## Homo sapiens GPR155 Lysosomal cholesterol signaling protein

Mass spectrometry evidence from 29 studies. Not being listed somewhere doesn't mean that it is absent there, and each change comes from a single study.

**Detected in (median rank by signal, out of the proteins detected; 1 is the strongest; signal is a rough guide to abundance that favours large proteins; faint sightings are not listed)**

• diffuse intrinsic pontine glioma cells: no. 760 of 4100 (1 study)
• melanoma cells: no. 3700 of 7400 (1 study)
• induced neurons: no. 3100 of 4600 (2 studies, 2000 to 4200)
• D283 Med cells: no. 4600 of 9600 (1 study)
• SW620 cells: no. 3900 of 6700 (2 studies, 3700 to 4000)
• proximal tubular epithelial cells: no. 4000 of 6400 (1 study)

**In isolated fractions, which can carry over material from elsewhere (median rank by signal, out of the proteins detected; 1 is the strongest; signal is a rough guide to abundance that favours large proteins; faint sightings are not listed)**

• A549 cells, late endosomes (Homo sapiens with Influenza A virus): no. 2100 of 7200 (1 study)

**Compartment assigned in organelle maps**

• endoplasmic reticulum: SGBS adipocytes
• lysosome: iNeurons

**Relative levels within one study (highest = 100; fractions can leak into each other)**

• NALM-6 cells 100, KARPAS-45 cells 79, 697 cells 70, ALL-SIL cells 40, down to COG-LL-394h cells 8

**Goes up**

• gefitinib-resistant HCC827/GR vs parental HCC827 [human HCC827 lung adenocarcinoma cells]: quantified only in GR resistant (n=3)
• hypoxia (1% O2, 1 week) vs normoxia (21% O2) [human HEK293 wild-type cells]: 1.7× (n=3)
• replicative senescent vs proliferative [NP-40-insoluble fraction of human IMR90 lung fibroblasts]: 2.2× (n=4)
• replicative senescent vs proliferative, both ATP-supplemented [NP-40-insoluble fraction of human IMR90 lung fibroblasts]: 2.2× (n=4)
• replicative senescent vs proliferative [NP-40-soluble fraction of human IMR90 lung fibroblasts]: 2× (n=4)
• replicative senescent vs proliferative, both ATP-supplemented [NP-40-soluble fraction of human IMR90 lung fibroblasts]: 2.9× (n=4)
• replicative senescent vs proliferative [total lysate of human IMR90 lung fibroblasts]: 2× (n=4)
• Inflachromene (5 days) vs untreated [proliferative early-passage human IMR90 lung fibroblasts]: 2.2× (n=3)
• replicative senescent vs proliferative cells [human IMR90 lung fibroblasts]: 2.3× (n=4)
• replicative senescence vs proliferative [human IMR90 lung fibroblasts]: 2.4× (n=4)
• replicative senescence vs proliferative, both treated with 8 uM Bortezomib for 4 h [human IMR90 lung fibroblasts]: 2.3× (n=4)
• 9 days of differentiation vs undifferentiated iPSCs [human iPSC-derived NGN2-induced glial-free excitatory neurons (igNeurons) differentiated from iPSCs]: quantified only in Day 9 (n=3)
• day 15 vs day 9 of differentiation [human iPSC-derived NGN2-induced glial-free excitatory neurons (igNeurons) differentiated from iPSCs]: 1.7× (n=3)
• day 40 neurons vs undifferentiated iPSCs [human iPSC-derived NGN2-induced glial-free excitatory neurons (igNeurons) differentiated from iPSCs]: quantified only in Day 40 (n=3)
• day 7 of neuronal induction vs undifferentiated iPSCs [human iPSC-derived cells carrying doxycycline-inducible NGN2, cultured feeder-free]: quantified only in Day 7 neurons (n=3)
• day 14 of neuronal induction vs undifferentiated iPSCs [human iPSC-derived cells carrying doxycycline-inducible NGN2, cultured feeder-free]: quantified only in Day 14 neurons (n=3)
• day 17 of differentiation vs day 0 [human induced pluripotent stem cells differentiated into keratinocytes in culture]: quantified only in Day 17 (n=5)
• passage 0 vs day 17 of differentiation [human induced pluripotent stem cells differentiated into keratinocytes in culture]: 1.9× (n=5)
• day 3 of neuronal differentiation vs undifferentiated iPSCs [human KOLF2.1J iPSCs differentiated into neurons in culture]: quantified only in day 3 (n=5)
• day 7 of neuronal differentiation vs undifferentiated iPSCs [human KOLF2.1J iPSCs differentiated into neurons in culture]: quantified only in day 7 (n=5)
• day 10 of neuronal differentiation vs undifferentiated iPSCs [human KOLF2.1J iPSCs differentiated into neurons in culture]: quantified only in day 10 (n=5)
• day 14 of neuronal differentiation vs undifferentiated iPSCs [human KOLF2.1J iPSCs differentiated into neurons in culture]: quantified only in day 14 (n=5)
• day 21 of neuronal differentiation vs undifferentiated iPSCs [human KOLF2.1J iPSCs differentiated into neurons in culture]: quantified only in day 21 (n=5)
• RMC-7977 (168 h) vs DMSO [human PANC-1 pancreatic cancer cells]: quantified only in RASi 168 h (n=3)
• TBXT-inhibiting DARPin D4 vs control DARPin E3_5, both with non-targeting sgRNA [human UM-Chor1 chordoma cells expressing Cas9]: 1.6× (n=3)
• TBXT-inhibiting DARPin D4 vs control DARPin E3_5, both with IGFBP3 knockout [human UM-Chor1 chordoma cells expressing Cas9]: 1.5× (n=3)
• aging vs control [human WI-38 fibroblast cells]: 2.4×

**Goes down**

• LPS (24 h) vs untreated [differentiated polarized monolayers of human ARPE-19 cells]: 1.4× (n=3)
• rosiglitazone vs solvent control [adipocytes differentiated in culture from stromal vascular fraction cells of human subcutaneous adipose tissue]: 2.3× (n=7)
• 10 µM TBBPA vs DMSO (8 days) [in vitro differentiated human SGBS adipocytes]: quantified only in DMSO 8 days (n=4)
• 10 µM TCBPA vs DMSO (8 days) [in vitro differentiated human SGBS adipocytes]: quantified only in DMSO 8 days (n=4)
• differentiated vs undifferentiated, wild type [human SH-SY5Y neuroblastoma cells]: 3.1× (n=3)

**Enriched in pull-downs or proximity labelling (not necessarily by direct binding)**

• HA lysosome IP vs FLAG control IP, both DMSO-treated [lysosome immunoprecipitates (LysoIP, HA-tagged) from patient-derived glioblastoma stem-like cells vs FLAG-tag control immunoprecipitates from patient-derived glioblastoma stem-like cells]: quantified only in HA DMSO (n=4)
• HA lysosome IP vs FLAG control IP, both mepazine-treated [lysosome immunoprecipitates (LysoIP, HA-tagged) from patient-derived glioblastoma stem-like cells vs FLAG-tag control immunoprecipitates from patient-derived glioblastoma stem-like cells]: quantified only in HA mepazine (n=4)
• Cav-1 pull-down vs IgG isotype control pull-down [anti-Cav-1 pull-downs from human XG-21 myeloma cells vs anti-IgG isotype control pull-downs from human XG-21 myeloma cells]: quantified only in Cav-1 IP (n=5)

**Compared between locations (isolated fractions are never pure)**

• late vs early endosomes, infected without amphotericin B [Homo sapiens A549 cells]: 5.1× higher (n=3)
• density fraction 4 (endo-lysosomal-enriched EVs) vs fraction 1 (plasma membrane-enriched EVs) [extracellular vesicles isolated by density gradient from postmortem brain tissue of individuals with Alzheimer's disease]: 6.1× higher (n=8)
• density fraction 8 vs fraction 1 [extracellular vesicles isolated by density gradient from postmortem brain tissue of individuals with Alzheimer's disease]: 12× higher (n=5)
• heavy EVs vs small EVs [conditioned medium of human DiFi colorectal cancer cells grown in a 3D hollow-fiber bioreactor]: 3.4× higher (n=4)